XP_017267110.1 ATPase inhibitor B, mitochondrial-like, Kryptolebias marmoratus

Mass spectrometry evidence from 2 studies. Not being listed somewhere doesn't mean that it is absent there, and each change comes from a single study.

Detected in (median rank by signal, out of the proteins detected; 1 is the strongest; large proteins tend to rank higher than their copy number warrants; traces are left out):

* forebrain	#300 of 1200 (1 study)
* brain	#410 of 810 (1 study)
* liver	#490 of 800 (1 study)